Title: Rattus norvegicus Nuclear protein, co-activator of histone transcription (Npat) [D4A6Y1]

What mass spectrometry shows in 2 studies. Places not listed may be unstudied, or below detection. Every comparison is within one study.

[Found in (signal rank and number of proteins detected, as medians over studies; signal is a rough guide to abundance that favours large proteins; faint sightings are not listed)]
- INS-1E cells: rank 5500 of 10000 (1 study)
- heart primordium: rank 4800 of 7200 (1 study)

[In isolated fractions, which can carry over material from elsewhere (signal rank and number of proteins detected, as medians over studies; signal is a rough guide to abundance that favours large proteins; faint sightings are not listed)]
- INS-1E cells, nucleus: rank 1800 of 9300 (1 study)

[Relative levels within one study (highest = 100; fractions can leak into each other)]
- fractions of INS-1E cells: nucleus 100, membranes 15, whole 12

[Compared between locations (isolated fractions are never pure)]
- nucleus vs total lysate [Rattus norvegicus INS-1E cells]: 7.9-fold higher (n=3)